## MBF complex negative regulatory component yox1 (yox1) in Schizosaccharomyces pombe

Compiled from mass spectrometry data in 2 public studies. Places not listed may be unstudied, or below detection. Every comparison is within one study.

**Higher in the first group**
• thiamine (3 h, slp1 repression) vs no thiamine (3 h), in fission yeast p41-nmt1:slp1 cells grown in EMM: quantified only in 3 h thiamine (n=4)
• thiamine (4 h, slp1 repression) vs 0 h, in fission yeast p41-nmt1:slp1 cells grown in EMM: 7.6-fold (n=4)
• thiamine (5 h, slp1 repression) vs 0 h, in fission yeast p41-nmt1:slp1 cells grown in EMM: 7.2-fold (n=4)
• thiamine (6 h, slp1 repression) vs 0 h, in fission yeast p41-nmt1:slp1 cells grown in EMM: 5-fold (n=4)

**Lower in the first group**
• phosphate-free medium for 8 h vs before starvation, in Schizosaccharomyces pombe whole-cell lysates: 2.5-fold
• phosphate-free medium for 12 h vs before starvation, in Schizosaccharomyces pombe whole-cell lysates: 3.3-fold
• phosphate-free medium for 24 h vs before starvation, in Schizosaccharomyces pombe whole-cell lysates: 3.1-fold